Compounds identified in pepper (Capsicum annuum) leaves by LC-MS/MS

Leaves were dissected from a pepper plant (Capsicum annuum), a member of the nightshade family. They were extracted with an ethyl acetate, methanol and water mixture and analysed by reverse-phase liquid chromatography with tandem mass spectrometry in positive ion mode. Compounds were named by matching fragmentation spectra to reference libraries.

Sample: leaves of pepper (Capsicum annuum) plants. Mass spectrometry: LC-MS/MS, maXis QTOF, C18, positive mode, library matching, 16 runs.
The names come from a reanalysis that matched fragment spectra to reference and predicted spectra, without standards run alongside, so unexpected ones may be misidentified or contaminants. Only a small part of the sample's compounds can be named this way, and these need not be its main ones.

{"molecule": "Feruloylputrescine", "runs seen in": "6/16"}
{"molecule": "Tryptophan", "runs seen in": "6/16"}
{"molecule": "Chlorogenic acid", "runs seen in": "3/16"}
{"molecule": "Phenylalanine", "runs seen in": "3/16"}

Chlorogenic acid, the caffeic acid ester of quinic acid, is a common leaf phenolic and was matched here alongside feruloylputrescine. Many of the leaf's abundant metabolites, such as chlorophyll-related compounds and flavonoids, are not among the named compounds.